== RWD domain-containing protein, putative (PF3D7_0823100) in Plasmodium falciparum ==

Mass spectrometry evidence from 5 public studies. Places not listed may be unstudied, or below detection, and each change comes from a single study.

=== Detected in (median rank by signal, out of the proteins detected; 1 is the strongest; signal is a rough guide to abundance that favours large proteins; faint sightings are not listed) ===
  stage V gametocytes | rank 1100 of 2300 (1 study)
  cultured cells | rank 1400 of 3800 (2 studies, 1200 to 1600)
  asexual blood stage (Plasmodium falciparum with Homo sapiens) | rank 1800 of 5900 (1 study)
  cultured cells (Plasmodium falciparum with Homo sapiens) | rank 1400 of 2500 (1 study)
  gametocytes | rank 2400 of 4300 (1 study)